SM 41:1;O3

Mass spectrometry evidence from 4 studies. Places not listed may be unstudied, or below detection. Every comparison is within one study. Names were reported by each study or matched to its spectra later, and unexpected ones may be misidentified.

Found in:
  whole body (Haemonchus contortus) | 1 study
  adrenal gland (Mus musculus) | 1 study
  brown adipose tissue (Mus musculus) | 1 study
  kidney (Mus musculus) | 1 study
  small intestine (Mus musculus) | 1 study
  liver (Mus musculus) | 1 study
  CD8+ T cells (Mus musculus) | 1 study

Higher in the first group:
  phosphoethanolamine (1 day) vs control medium [activated OT-I CD8+ T cells from mice expanded in culture]: 3.8x (n=5)
  phosphoethanolamine (3 days) vs control medium [activated OT-I CD8+ T cells from mice expanded in culture]: 5.7x (n=5)
  phosphoethanolamine (5 days) vs control medium [activated OT-I CD8+ T cells from mice expanded in culture]: 6.7x (n=5)